HCFC1 (Host cell factor C1), Canis lupus

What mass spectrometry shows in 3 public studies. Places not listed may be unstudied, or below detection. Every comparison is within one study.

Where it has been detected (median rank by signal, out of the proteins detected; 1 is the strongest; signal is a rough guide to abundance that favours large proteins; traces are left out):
• endothelial colony-forming cells — rank 360 of 7200 (1 study)
• SI-6 cells (Canis lupus familiaris with Influenza A virus) — rank 540 of 1300 (1 study)
• MDCK cells (Canis lupus familiaris with Influenza A virus) — rank 700 of 1300 (1 study)

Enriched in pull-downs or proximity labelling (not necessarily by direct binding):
• OSBP-TurboID vs wild-type cells without TurboID — streptavidin pull-downs from canine MDCK cells stably expressing OSBP-TurboID-HA vs streptavidin pull-downs from wild-type canine MDCK cells without TurboID — 7.9× (n=3)